Protein content of a luminal human breast cancer patient-derived xenograft grown in mice (1 to 412 of 10728)

Tumor tissue from a luminal-type human breast cancer, propagated as a patient-derived xenograft in mice, was cryopulverized, digested on an automated sample-preparation platform, and analysed by data-independent acquisition mass spectrometry. The samples are aliquots of pooled material from a single xenograft model, used to benchmark the automated workflow. Because the tumor grows in a mouse host, both human tumor proteins and mouse stromal and blood proteins are detected; human genes are written in upper case and mouse genes with only an initial capital.

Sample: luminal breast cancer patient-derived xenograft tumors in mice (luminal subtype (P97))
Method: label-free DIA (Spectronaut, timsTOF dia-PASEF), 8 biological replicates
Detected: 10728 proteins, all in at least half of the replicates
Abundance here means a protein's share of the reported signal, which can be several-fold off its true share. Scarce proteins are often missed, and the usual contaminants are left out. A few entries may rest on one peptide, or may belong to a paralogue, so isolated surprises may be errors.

| gene | accession | organism | share (ppm) |
| --- | --- | --- | --- |
| H2AC11/H2AC7/H2AC12/… | P0C0S8 | Homo sapiens | 10000 |
| PPIA | P62937 | Homo sapiens | 9700 |
| Alb | P07724 | Mus musculus | 9600 |
| KRT8 | P05787 | Homo sapiens | 8500 |
| EEF1A1 | P68104 | Homo sapiens | 8400 |
| Gapdh | P16858 | Mus musculus | 8100 |
| Tuba1c | P68373 | Mus musculus | 7600 |
| MIF | P14174 | Homo sapiens | 6900 |
| YWHAB | P31946 | Homo sapiens | 6800 |
| YWHAZ | P63104 | Homo sapiens | 6200 |
| GAPDH | P04406 | Homo sapiens | 6000 |
| HSPA8 | P11142 | Homo sapiens | 5900 |
| KRT19 | P08727 | Homo sapiens | 5800 |
| KRT18 | P05783 | Homo sapiens | 5800 |
| HSP90AA1 | P07900 | Homo sapiens | 5600 |
| Hbb-b1 | P02088 | Mus musculus | 5000 |
| PKM | P14618 | Homo sapiens | 4700 |
| Hbb-b2 | P02089 | Mus musculus | 4700 |
| KRT7 | P08729 | Homo sapiens | 4600 |
| HSPA1A/HSPA1B | P0DMV8 | Homo sapiens | 4600 |
| Vim | P20152 | Mus musculus | 4200 |
| ATP5F1B | P06576 | Homo sapiens | 4200 |
| TPI1 | P60174 | Homo sapiens | 4100 |
| PHGDH | O43175 | Homo sapiens | 4000 |
| PGK1 | P00558 | Homo sapiens | 3900 |
| HSP90AB1 | P08238 | Homo sapiens | 3900 |
| HSPE1 | P61604 | Homo sapiens | 3900 |
| Hba | P01942 | Mus musculus | 3700 |
| Npm1 | Q61937 | Mus musculus | 3600 |
| ANXA2 | P07355 | Homo sapiens | 3400 |
| Tf | Q921I1 | Mus musculus | 3400 |
| PDIA3 | P30101 | Homo sapiens | 3300 |
| PRDX1 | Q06830 | Homo sapiens | 3300 |
| VIM | P08670 | Homo sapiens | 3300 |
| HNRNPC | P07910 | Homo sapiens | 3300 |
| LDHA | P00338 | Homo sapiens | 3000 |
| HSPD1 | P10809 | Homo sapiens | 3000 |
| Aldoa | P05064 | Mus musculus | 2900 |
| MDH2 | P40926 | Homo sapiens | 2800 |
| HSPA5 | P11021 | Homo sapiens | 2700 |
| CALR | P27797 | Homo sapiens | 2700 |
| PFN1 | P07737 | Homo sapiens | 2700 |
| CFL1 | P23528 | Homo sapiens | 2700 |
| HSPA9 | P38646 | Homo sapiens | 2600 |
| PTMA | P06454 | Homo sapiens | 2600 |
| PRDX6 | P30041 | Homo sapiens | 2500 |
| SELENBP1 | Q13228 | Homo sapiens | 2500 |
| TKT | P29401 | Homo sapiens | 2500 |
| Serpina3k | P07759 | Mus musculus | 2500 |
| NCL | P19338 | Homo sapiens | 2500 |
| ENO1 | P06733 | Homo sapiens | 2400 |
| TPD52 | P55327 | Homo sapiens | 2400 |
| ALDOA | P04075 | Homo sapiens | 2300 |
| MX1 | P20591 | Homo sapiens | 2300 |
| AHNAK | Q09666 | Homo sapiens | 2300 |
| EEF2 | P13639 | Homo sapiens | 2200 |
| GGH | Q92820 | Homo sapiens | 2100 |
| ATP5F1A | P25705 | Homo sapiens | 2100 |
| HNRNPU | Q00839 | Homo sapiens | 2100 |
| Rplp0 | P14869 | Mus musculus | 2100 |
| PEBP1 | P30086 | Homo sapiens | 2100 |
| PRDX5 | P30044 | Homo sapiens | 2100 |
| Col12a1 | Q60847 | Mus musculus | 2100 |
| HSP90B1 | P14625 | Homo sapiens | 2100 |
| PRDX2 | P32119 | Homo sapiens | 2100 |
| RPS3 | P23396 | Homo sapiens | 2100 |
| NME2 | P22392 | Homo sapiens | 2000 |
| AGR2 | O95994 | Homo sapiens | 2000 |
| MYH9 | P35579 | Homo sapiens | 2000 |
| FASN | P49327 | Homo sapiens | 2000 |
| Ddx39b | Q9Z1N5 | Mus musculus | 2000 |
| Pdia3 | P27773 | Mus musculus | 2000 |
| RPLP2 | P05387 | Homo sapiens | 2000 |
| PPIB | P23284 | Homo sapiens | 2000 |
| TPM4 | P67936 | Homo sapiens | 2000 |
| GFUS | Q13630 | Homo sapiens | 1900 |
| PRDX3 | P30048 | Homo sapiens | 1900 |
| S100A11 | P31949 | Homo sapiens | 1900 |
| Fn1 | P11276 | Mus musculus | 1900 |
| Tagln2 | Q9WVA4 | Mus musculus | 1900 |
| RPS10 | P46783 | Homo sapiens | 1800 |
| PTBP1 | P26599 | Homo sapiens | 1800 |
| CYCS | P99999 | Homo sapiens | 1800 |
| UBA1 | P22314 | Homo sapiens | 1800 |
| IDH2 | P48735 | Homo sapiens | 1700 |
| GARS1 | P41250 | Homo sapiens | 1700 |
| ANXA5 | P08758 | Homo sapiens | 1700 |
| DBI | P07108 | Homo sapiens | 1700 |
| TMSB4X | P62328 | Homo sapiens | 1700 |
| ACTBL2 | Q562R1 | Homo sapiens | 1700 |
| HSPA6 | P17066 | Homo sapiens | 1700 |
| EEF1G | P26641 | Homo sapiens | 1700 |
| FLNB | O75369 | Homo sapiens | 1600 |
| SH3BGRL | O75368 | Homo sapiens | 1600 |
| Lmna | P48678 | Mus musculus | 1600 |
| ACTN1 | P12814 | Homo sapiens | 1600 |
| STIP1 | P31948 | Homo sapiens | 1600 |
| Serpina1c | Q00896 | Mus musculus | 1600 |
| ATIC | P31939 | Homo sapiens | 1600 |
| TALDO1 | P37837 | Homo sapiens | 1500 |
| CCT8 | P50990 | Homo sapiens | 1500 |
| RPS2 | P15880 | Homo sapiens | 1500 |
| EEF1D | P29692 | Homo sapiens | 1500 |
| FBP1 | P09467 | Homo sapiens | 1500 |
| Postn | Q62009 | Mus musculus | 1500 |
| GDI2 | P50395 | Homo sapiens | 1500 |
| Selenbp1 | P17563 | Mus musculus | 1500 |
| Pfn1 | P62962 | Mus musculus | 1500 |
| CLTC | Q00610 | Homo sapiens | 1500 |
| ALDH2 | P05091 | Homo sapiens | 1400 |
| PSME1 | Q06323 | Homo sapiens | 1400 |
| ST13 | P50502 | Homo sapiens | 1400 |
| BLVRB | P30043 | Homo sapiens | 1400 |
| HNRNPH1 | P31943 | Homo sapiens | 1400 |
| SET | Q01105 | Homo sapiens | 1400 |
| RDX | P35241 | Homo sapiens | 1400 |
| TXN | P10599 | Homo sapiens | 1400 |
| CCT3 | P49368 | Homo sapiens | 1400 |
| Bgn | P28653 | Mus musculus | 1400 |
| PABPC1 | P11940 | Homo sapiens | 1300 |
| Hnrnpm | Q9D0E1 | Mus musculus | 1300 |
| TUBB1 | Q9H4B7 | Homo sapiens | 1300 |
| HADHA | P40939 | Homo sapiens | 1300 |
| ATP5PO | P48047 | Homo sapiens | 1300 |
| LAP3 | P28838 | Homo sapiens | 1300 |
| LGALS1 | P09382 | Homo sapiens | 1300 |
| TCP1 | P17987 | Homo sapiens | 1300 |
| RPLP1 | P05386 | Homo sapiens | 1300 |
| XRCC6 | P12956 | Homo sapiens | 1300 |
| ENO3 | P13929 | Homo sapiens | 1300 |
| P4HB | P07237 | Homo sapiens | 1300 |
| HNRNPM | P52272 | Homo sapiens | 1300 |
| Cct2 | P80314 | Mus musculus | 1300 |
| PDIA6 | Q15084 | Homo sapiens | 1300 |
| HSD17B10 | Q99714 | Homo sapiens | 1300 |
| RPS19 | P39019 | Homo sapiens | 1200 |
| ARF4 | P18085 | Homo sapiens | 1200 |
| SERPINH1 | P50454 | Homo sapiens | 1200 |
| TRIM28 | Q13263 | Homo sapiens | 1200 |
| CAPZA1 | P52907 | Homo sapiens | 1200 |
| Eno1 | P17182 | Mus musculus | 1200 |
| ERP29 | P30040 | Homo sapiens | 1200 |
| PLEC | Q15149 | Homo sapiens | 1200 |
| ECHS1 | P30084 | Homo sapiens | 1200 |
| PSME2 | Q9UL46 | Homo sapiens | 1200 |
| FKBP4 | Q02790 | Homo sapiens | 1200 |
| DDT | P30046 | Homo sapiens | 1200 |
| SLC25A4 | P12235 | Homo sapiens | 1200 |
| PUF60 | Q9UHX1 | Homo sapiens | 1200 |
| PHB1 | P35232 | Homo sapiens | 1100 |
| MYH11 | P35749 | Homo sapiens | 1100 |
| RAB1B | Q9H0U4 | Homo sapiens | 1100 |
| ANXA6 | P08133 | Homo sapiens | 1100 |
| ILF3 | Q12906 | Homo sapiens | 1100 |
| MATR3 | P43243 | Homo sapiens | 1100 |
| CTSD | P07339 | Homo sapiens | 1100 |
| HNRNPAB | Q99729 | Homo sapiens | 1100 |
| CRABP1 | P29762 | Homo sapiens | 1100 |
| RPL9 | P32969 | Homo sapiens | 1100 |
| HNRNPD | Q14103 | Homo sapiens | 1100 |
| LMNB1 | P20700 | Homo sapiens | 1100 |
| FLNA | P21333 | Homo sapiens | 1100 |
| SSB | P05455 | Homo sapiens | 1100 |
| VDAC1 | P21796 | Homo sapiens | 1000 |
| DDX5 | P17844 | Homo sapiens | 1000 |
| HSPA4 | P34932 | Homo sapiens | 1000 |
| FAH | P16930 | Homo sapiens | 1000 |
| LDHB | P07195 | Homo sapiens | 1000 |
| PRKCSH | P14314 | Homo sapiens | 1000 |
| C1QBP | Q07021 | Homo sapiens | 1000 |
| CCT5 | P48643 | Homo sapiens | 1000 |
| Anxa1 | P10107 | Mus musculus | 1000 |
| ARMT1 | Q9H993 | Homo sapiens | 980 |
| CCT2 | P78371 | Homo sapiens | 980 |
| LYPLA1 | O75608 | Homo sapiens | 980 |
| SFPQ | P23246 | Homo sapiens | 980 |
| TUFM | P49411 | Homo sapiens | 970 |
| RAD23B | P54727 | Homo sapiens | 970 |
| NME1 | P15531 | Homo sapiens | 970 |
| Ahcy | P50247 | Mus musculus | 970 |
| Ces1c | P23953 | Mus musculus | 960 |
| RPL4 | P36578 | Homo sapiens | 960 |
| CCT6A | P40227 | Homo sapiens | 960 |
| DSTN | P60981 | Homo sapiens | 950 |
| HNRNPDL | O14979 | Homo sapiens | 950 |
| Hadhb | Q99JY0 | Mus musculus | 950 |
| Apoa1 | Q00623 | Mus musculus | 940 |
| SHMT2 | P34897 | Homo sapiens | 940 |
| PCMT1 | P22061 | Homo sapiens | 940 |
| Hpx | Q91X72 | Mus musculus | 940 |
| CS | O75390 | Homo sapiens | 940 |
| TAF15 | Q92804 | Homo sapiens | 930 |
| CCT7 | Q99832 | Homo sapiens | 930 |
| Pcbp2 | Q61990 | Mus musculus | 920 |
| Mdh1 | P14152 | Mus musculus | 920 |
| CKMT1A | P12532 | Homo sapiens | 910 |
| MYH10 | P35580 | Homo sapiens | 910 |
| Cpne3 | Q8BT60 | Mus musculus | 910 |
| DDX3X | O00571 | Homo sapiens | 900 |
| DECR1 | Q16698 | Homo sapiens | 900 |
| CLIC1 | O00299 | Homo sapiens | 900 |
| SUB1 | P53999 | Homo sapiens | 890 |
| SYNCRIP | O60506 | Homo sapiens | 880 |
| TUBA4B | Q9H853 | Homo sapiens | 880 |
| ECI1 | P42126 | Homo sapiens | 870 |
| IMPDH2 | P12268 | Homo sapiens | 870 |
| RBMX | P38159 | Homo sapiens | 870 |
| HSPB1 | P04792 | Homo sapiens | 870 |
| CNDP2 | Q96KP4 | Homo sapiens | 860 |
| CSTB | P04080 | Homo sapiens | 860 |
| PAICS | P22234 | Homo sapiens | 860 |
| Arhgdia | Q99PT1 | Mus musculus | 860 |
| Serpina3m | Q03734 | Mus musculus | 860 |
| PA2G4 | Q9UQ80 | Homo sapiens | 860 |
| Naca | P70670 | Mus musculus | 850 |
| GGCT | O75223 | Homo sapiens | 850 |
| AGR3 | Q8TD06 | Homo sapiens | 850 |
| XRCC5 | P13010 | Homo sapiens | 850 |
| Thbs1 | P35441 | Mus musculus | 850 |
| Tpm3 | P21107 | Mus musculus | 850 |
| CCT4 | P50991 | Homo sapiens | 840 |
| DHX9 | Q08211 | Homo sapiens | 840 |
| BANF1 | O75531 | Homo sapiens | 830 |
| MTHFD1 | P11586 | Homo sapiens | 830 |
| SOD1 | P00441 | Homo sapiens | 830 |
| Fgg | Q8VCM7 | Mus musculus | 830 |
| FH | P07954 | Homo sapiens | 820 |
| GSN | P06396 | Homo sapiens | 820 |
| RPL7 | P18124 | Homo sapiens | 820 |
| PPA1 | Q15181 | Homo sapiens | 810 |
| C3 | P01027 | Mus musculus | 800 |
| CBR1 | P16152 | Homo sapiens | 800 |
| Mdh2 | P08249 | Mus musculus | 800 |
| RPLP0 | P05388 | Homo sapiens | 800 |
| HDGF | P51858 | Homo sapiens | 800 |
| HADHB | P55084 | Homo sapiens | 790 |
| NONO | Q15233 | Homo sapiens | 790 |
| Ldha | P06151 | Mus musculus | 790 |
| OLA1 | Q9NTK5 | Homo sapiens | 790 |
| MDH1 | P40925 | Homo sapiens | 780 |
| ACO2 | Q99798 | Homo sapiens | 770 |
| GPI | P06744 | Homo sapiens | 770 |
| Fgb | Q8K0E8 | Mus musculus | 770 |
| MYL6B | P14649 | Homo sapiens | 770 |
| CA2 | P00918 | Homo sapiens | 770 |
| DDX17 | Q92841 | Homo sapiens | 760 |
| PSMC3 | P17980 | Homo sapiens | 760 |
| RAB2B | Q8WUD1 | Homo sapiens | 760 |
| Fga | E9PV24 | Mus musculus | 750 |
| MACROH2A1 | O75367 | Homo sapiens | 750 |
| Slc25a3 | Q8VEM8 | Mus musculus | 750 |
| Aspn | Q99MQ4 | Mus musculus | 750 |
| GLUL | P15104 | Homo sapiens | 740 |
| NAP1L1 | P55209 | Homo sapiens | 730 |
| SQOR | Q9Y6N5 | Homo sapiens | 730 |
| AKR7A3 | O95154 | Homo sapiens | 730 |
| Ass1 | P16460 | Mus musculus | 720 |
| ANP32A | P39687 | Homo sapiens | 720 |
| EPRS1 | P07814 | Homo sapiens | 720 |
| ACAT1 | P24752 | Homo sapiens | 720 |
| RPS3A | P61247 | Homo sapiens | 710 |
| IARS1 | P41252 | Homo sapiens | 700 |
| IQGAP1 | P46940 | Homo sapiens | 700 |
| Apoe | P08226 | Mus musculus | 700 |
| Lgals1 | P16045 | Mus musculus | 700 |
| GOT1 | P17174 | Homo sapiens | 700 |
| Fkbp4 | P30416 | Mus musculus | 700 |
| SAR1A | Q9NR31 | Homo sapiens | 690 |
| GLUD1 | P00367 | Homo sapiens | 690 |
| TUBB6 | Q9BUF5 | Homo sapiens | 680 |
| ARPC2 | O15144 | Homo sapiens | 680 |
| FUBP1 | Q96AE4 | Homo sapiens | 680 |
| TPM1 | P09493 | Homo sapiens | 680 |
| SRM | P19623 | Homo sapiens | 680 |
| Clu | Q06890 | Mus musculus | 680 |
| LCP1 | P13796 | Homo sapiens | 680 |
| UBE2V2 | Q15819 | Homo sapiens | 680 |
| WDR1 | O75083 | Homo sapiens | 680 |
| GART | P22102 | Homo sapiens | 670 |
| GSTO1 | P78417 | Homo sapiens | 670 |
| COPB1 | P53618 | Homo sapiens | 670 |
| PCK2 | Q16822 | Homo sapiens | 670 |
| OAT | P04181 | Homo sapiens | 670 |
| CAPG | P40121 | Homo sapiens | 670 |
| PDXDC1 | Q6P996 | Homo sapiens | 660 |
| PDCD4 | Q53EL6 | Homo sapiens | 660 |
| Tnc | Q80YX1 | Mus musculus | 660 |
| RPS12 | P25398 | Homo sapiens | 660 |
| PARP1 | P09874 | Homo sapiens | 660 |
| EIF2S1 | P05198 | Homo sapiens | 660 |
| GLO1 | Q04760 | Homo sapiens | 650 |
| RCN1 | Q15293 | Homo sapiens | 650 |
| S100A6 | P06703 | Homo sapiens | 650 |
| MTDH | Q86UE4 | Homo sapiens | 650 |
| TRAP1 | Q12931 | Homo sapiens | 650 |
| ISYNA1 | Q9NPH2 | Homo sapiens | 650 |
| YBX1 | P67809 | Homo sapiens | 650 |
| TIMM13 | Q9Y5L4 | Homo sapiens | 650 |
| CTTN | Q14247 | Homo sapiens | 640 |
| COPA | P53621 | Homo sapiens | 640 |
| HNRNPR | O43390 | Homo sapiens | 640 |
| TAGLN | Q01995 | Homo sapiens | 640 |
| PPP2R1A | P30153 | Homo sapiens | 630 |
| DARS1 | P14868 | Homo sapiens | 630 |
| Gc | P21614 | Mus musculus | 630 |
| Lum | P51885 | Mus musculus | 630 |
| CYC1 | P08574 | Homo sapiens | 620 |
| UQCRC2 | P22695 | Homo sapiens | 620 |
| Hnrnpab | Q99020 | Mus musculus | 620 |
| ETFA | P13804 | Homo sapiens | 620 |
| ARCN1 | P48444 | Homo sapiens | 620 |
| APRT | P07741 | Homo sapiens | 610 |
| ATP5MG | O75964 | Homo sapiens | 610 |
| IDH1 | O75874 | Homo sapiens | 610 |
| PCNA | P12004 | Homo sapiens | 610 |
| USP5 | P45974 | Homo sapiens | 600 |
| ATP5F1D | P30049 | Homo sapiens | 600 |
| Serpinh1 | P19324 | Mus musculus | 600 |
| LRPPRC | P42704 | Homo sapiens | 600 |
| PAFAH1B3 | Q15102 | Homo sapiens | 600 |
| TARS1 | P26639 | Homo sapiens | 600 |
| SND1 | Q7KZF4 | Homo sapiens | 600 |
| RPL5 | P46777 | Homo sapiens | 590 |
| PGD | P52209 | Homo sapiens | 590 |
| VCL | P18206 | Homo sapiens | 590 |
| Lgals3 | P16110 | Mus musculus | 590 |
| UQCRB | P14927 | Homo sapiens | 590 |
| RPL18 | Q07020 | Homo sapiens | 580 |
| ACY1 | Q03154 | Homo sapiens | 580 |
| EIF2S3 | P41091 | Homo sapiens | 580 |
| PSMA2 | P25787 | Homo sapiens | 580 |
| PABPN1 | Q86U42 | Homo sapiens | 580 |
| TPD52L2 | O43399 | Homo sapiens | 580 |
| RPN1 | P04843 | Homo sapiens | 580 |
| ADIRF | Q15847 | Homo sapiens | 570 |
| STMN1 | P16949 | Homo sapiens | 570 |
| NUDT5 | Q9UKK9 | Homo sapiens | 570 |
| TXNDC5 | Q8NBS9 | Homo sapiens | 570 |
| PSMA1 | P25786 | Homo sapiens | 570 |
| EIF3A | Q14152 | Homo sapiens | 570 |
| SEPTIN2 | Q15019 | Homo sapiens | 570 |
| Ttr | P07309 | Mus musculus | 570 |
| PDHB | P11177 | Homo sapiens | 570 |
| VDAC2 | P45880 | Homo sapiens | 570 |
| DUT | P33316 | Homo sapiens | 560 |
| ASS1 | P00966 | Homo sapiens | 560 |
| PRDX4 | Q13162 | Homo sapiens | 560 |
| Sec22b | O08547 | Mus musculus | 560 |
| ALDH7A1 | P49419 | Homo sapiens | 560 |
| PSMB2 | P49721 | Homo sapiens | 550 |
| CAP1 | Q01518 | Homo sapiens | 550 |
| RPL28 | P46779 | Homo sapiens | 550 |
| NAP1L4 | Q99733 | Homo sapiens | 550 |
| CDC37 | Q16543 | Homo sapiens | 550 |
| APEH | P13798 | Homo sapiens | 550 |
| ARHGDIB | P52566 | Homo sapiens | 540 |
| USP14 | P54578 | Homo sapiens | 540 |
| Lcp1 | Q61233 | Mus musculus | 540 |
| EPHX1 | P07099 | Homo sapiens | 540 |
| NANS | Q9NR45 | Homo sapiens | 540 |
| CYB5A | P00167 | Homo sapiens | 530 |
| HSPA2 | P54652 | Homo sapiens | 530 |
| AKR1A1 | P14550 | Homo sapiens | 530 |
| LASP1 | Q14847 | Homo sapiens | 530 |
| RPLP0P6 | Q8NHW5 | Homo sapiens | 530 |
| ACTN4 | O43707 | Homo sapiens | 520 |
| Anxa4 | P97429 | Mus musculus | 520 |
| HYOU1 | Q9Y4L1 | Homo sapiens | 520 |
| RPL3 | P39023 | Homo sapiens | 520 |
| Tpm4 | Q6IRU2 | Mus musculus | 520 |
| PPT1 | P50897 | Homo sapiens | 520 |
| ATP5F1C | P36542 | Homo sapiens | 520 |
| RBM3 | P98179 | Homo sapiens | 520 |
| CCT6B | Q92526 | Homo sapiens | 520 |
| YWHAQ | P27348 | Homo sapiens | 520 |
| GPX1 | P07203 | Homo sapiens | 520 |
| HMGN1 | P05114 | Homo sapiens | 520 |
| Tgfbi | P82198 | Mus musculus | 510 |
| RPL6 | Q02878 | Homo sapiens | 510 |
| UQCRC1 | P31930 | Homo sapiens | 510 |
| Hspb1 | P14602 | Mus musculus | 510 |
| Myh9 | Q8VDD5 | Mus musculus | 510 |
| NPM3 | O75607 | Homo sapiens | 510 |
| PSMB1 | P20618 | Homo sapiens | 510 |
| PSMA6 | P60900 | Homo sapiens | 510 |
| Tagln | P37804 | Mus musculus | 510 |
| FMOD | Q06828 | Homo sapiens | 510 |
| PSMA7 | O14818 | Homo sapiens | 500 |
| SRP14 | P37108 | Homo sapiens | 500 |
| COX5B | P10606 | Homo sapiens | 500 |
| ATP5PD | O75947 | Homo sapiens | 500 |
| MGP | P08493 | Homo sapiens | 500 |
| ALDH9A1 | P49189 | Homo sapiens | 500 |
| PRKDC | P78527 | Homo sapiens | 490 |
| FKBP10 | Q96AY3 | Homo sapiens | 490 |
| EEF1B2 | P24534 | Homo sapiens | 490 |
| NIPSNAP1 | Q9BPW8 | Homo sapiens | 480 |
| S100A13 | Q99584 | Homo sapiens | 480 |
| LMNA | P02545 | Homo sapiens | 480 |
| TMED10 | P49755 | Homo sapiens | 480 |
| APEX1 | P27695 | Homo sapiens | 480 |
| Tmpo | Q61029 | Mus musculus | 480 |
| TAGLN2 | P37802 | Homo sapiens | 480 |
| CAND1 | Q86VP6 | Homo sapiens | 480 |
| ACTR3 | P61158 | Homo sapiens | 480 |
| AIFM1 | O95831 | Homo sapiens | 470 |
| PSMD11 | O00231 | Homo sapiens | 470 |
| G6pdx | Q00612 | Mus musculus | 470 |
| Pkm | P52480 | Mus musculus | 470 |
| KHDRBS1 | Q07666 | Homo sapiens | 470 |
| OPLAH | O14841 | Homo sapiens | 470 |
| AK2 | P54819 | Homo sapiens | 470 |

The luminal epithelial keratins KRT8, KRT18 and KRT19 are among the most abundant proteins, alongside glycolytic enzymes and the serine-synthesis enzyme PHGDH. Mouse albumin, hemoglobin chains, serotransferrin and Serpina3k reflect host blood within the tumor. Mouse vimentin most likely comes from host stromal cells.